CFAP58 (Cilia-and flagella-associated protein 58), Sus scrofa [F1S5N5]

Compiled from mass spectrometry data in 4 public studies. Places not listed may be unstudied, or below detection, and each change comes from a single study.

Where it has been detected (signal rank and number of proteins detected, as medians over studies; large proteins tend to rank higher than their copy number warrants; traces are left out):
* sperm [no. 480 of 1500 (2 studies, 120 to 850)]
* sperm [no. 600 of 1700 (1 study)]

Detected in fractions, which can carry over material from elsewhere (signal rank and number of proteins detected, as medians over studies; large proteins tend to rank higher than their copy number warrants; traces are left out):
* gastric parietal cells, tubulovesicles [no. 430 of 2400 (1 study)]